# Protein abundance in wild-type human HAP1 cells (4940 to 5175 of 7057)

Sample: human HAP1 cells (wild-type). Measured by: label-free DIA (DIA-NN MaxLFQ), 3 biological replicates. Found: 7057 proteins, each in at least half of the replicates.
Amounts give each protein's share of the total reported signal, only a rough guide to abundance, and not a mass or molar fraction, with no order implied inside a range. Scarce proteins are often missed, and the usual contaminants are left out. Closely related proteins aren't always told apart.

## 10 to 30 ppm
* ACSF3
* ACYP1
* ADNP2
* AKIRIN2
* ALG13
* ALG8
* ANKRD35
* ANKRD52
* ANO10
* ANO6
* APBA1
* ARMC9
* ASPM
* ATG16L1
* ATP1A3
* ATRAID
* BANP
* BBX
* BRCA1
* BRWD1
* C19orf47
* C1orf122
* C1orf198
* C2orf69
* CASP6
* CCDC127
* CCDC85C
* CDC42BPA
* CDK11A
* CENPP
* CENPU
* CEP131
* CISD3
* CLCN3
* CLGN
* CNOT10
* COA1
* COG6
* COL4A6
* COX7B
* CTNNAL1
* DCBLD1
* DCK
* DCP1A
* DCUN1D1
* DDAH2
* DHRS3
* DLGAP4
* DNMT3A
* DPY19L1
* DUS2
* DUSP12
* E2F3
* EEFSEC
* EIF1AD
* ELL
* EML2
* ERMN
* EXOC6
* EXOC6B
* EXTL2
* FAM32A
* FBXO7
* FEM1B
* FKBP7
* FLYWCH2
* GAB2
* GASK1B
* GATAD1
* GCC2
* GDAP1
* GFRA1
* GNPTAB
* GRB10
* GTF2H4
* H2BC20P/H2BC19P
* HAUS1
* HAUS3
* HAUS8
* HCLS1
* HDAC6
* HIP1R
* HSPG2
* IGDCC4
* IGSF3
* INO80C
* INPP5K
* INTS12
* IQGAP3
* IRAK1
* ITPR1
* KAT2A
* KAT6A
* KATNAL1
* KDM4A
* KIAA1671
* KLHL26
* KNL1
* L3MBTL2
* LPGAT1
* LPP
* LRP5/LRP6
* LRSAM1
* LYSMD3
* MACO1
* MAP2K4
* MAP7
* MAPRE2
* MAU2
* MB21D2
* MCCC1
* MCRIP1
* MCRS1
* MECOM
* MELK
* METTL15
* MICU2
* MID1IP1
* MMS22L
* MOCS2
* MORC2
* MPPED2
* MRPL30
* MSL1
* MTIF3
* MTMR1
* MYO1E
* NAT8L
* NETO2
* NKAPD1
* NKIRAS2
* NLRX1
* NSUN4
* NUF2
* NUS1
* OGFR
* OTUD4
* OXSM
* PALD1
* PAN3
* PBX3
* PCBD2
* PCBP4
* PECR
* PEX10
* PHLDB1
* PHPT1
* PIAS2
* POLR2K
* POLR3G
* POU5F1
* PPFIA3/PPFIA2/PPFIA1
* PPP1R14B
* PRELID3B
* PRKACB
* PRR36
* PSRC1
* PTPRD
* PTPRK
* PTPRU
* PTRHD1
* QSER1
* RABEP1
* RABGAP1
* RANBP10
* RBP1
* RBX1
* RCOR3
* RELL1
* RFWD3
* RIPK1
* RNF220
* RPP40
* RPS6KB1
* SAC3D1
* SBF1
* SCAP
* SEC22A
* SENP7
* SESN2
* SFXN5
* SH2D5
* SH3BP1
* SIAE
* SKA2
* SLC18B1
* SLC25A19
* SLITRK5
* SMDT1
* SORL1
* SPATS2
* SSNA1
* STXBP2
* SUOX
* SYTL4
* TAX1BP1
* TBC1D10A
* TBC1D5
* TBC1D9B
* TBPL1
* TCIRG1
* TDP2
* TEFM
* TERF1
* TMPPE
* TNFAIP2
* TNRC6B
* TOR1B
* TRAPPC12
* TRAPPC6B
* TRIM11
* TRIM3
* TRIM32
* TRIM9
* TRMT2A
* TRMT61A
* TTC9C
* TTF1
* TUT1
* UBN2
* USP22
* USP3
* UXS1
* UXT
* VPS36
* VPS52
* VPS53
* WASF1
* WDR26
* WIPF2
* WLS
* WRN
* WWC3
* XRCC3
* ZFYVE16
* ZNF385B